Fads6, Fatty acid desaturase 6 in Mus musculus [Q80UG1]

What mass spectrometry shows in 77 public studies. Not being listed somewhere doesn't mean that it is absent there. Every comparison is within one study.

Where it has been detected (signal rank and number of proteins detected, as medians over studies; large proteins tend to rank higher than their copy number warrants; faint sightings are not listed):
• hepatoma cells	#1100 of 8600 (1 study)
• hepatocytes	#1800 of 6600 (3 studies, 1600 to 3300)
• Neuro-2a cells	#2200 of 7200 (2 studies, 1800 to 2600)
• cortex	#2300 of 6700 (1 study)
• liver	#2500 of 5700 (52 studies, middle half 1900 to 3100)
• MIN6 cells	#3200 of 8300 (1 study)
• cerebellum	#3000 of 6900 (3 studies, 2500 to 4300)
• pancreas	#3300 of 7400 (2 studies, 2800 to 3900)
• testis	#3700 of 7800 (2 studies, 1700 to 5600)
• astrocytes	#3700 of 6200 (1 study)
• dorsal root ganglion	#4200 of 7900 (3 studies, 3100 to 5000)
• brain	#4200 of 7900 (4 studies, 3800 to 6500)
• retina	#4300 of 7700 (1 study)
• Hepa 1-6 cells	#4400 of 7800 (1 study)
• pancreatic islets	#4700 of 8500 (2 studies, 3900 to 5500)
• ovary	#4400 of 6900 (2 studies, 3300 to 5500)
• stomach	#4600 of 7100 (1 study)
• kidney	#5300 of 8600 (2 studies, 3800 to 6800)
• thalamus	#6100 of 8800 (1 study)

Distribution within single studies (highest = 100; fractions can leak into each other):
• liver 100, brain 37, kidney 30
• liver 100, brain 67, stomach 50, lung 12

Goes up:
• mouse Hepa1-6 hepatoma cells | 6-AN/Cys@ZIF-8 (24 h) vs untreated | 2-fold (n=4)

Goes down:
• primary hepatocytes isolated from mouse liver, cultured | Lrrc58 siRNA B vs scramble siRNA | 1.4-fold (n=5)

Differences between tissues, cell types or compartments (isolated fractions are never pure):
• Mus musculus | liver vs brain | 3.5-fold higher (n=2)
• Mus musculus | liver vs brain | 2.7-fold higher (n=2)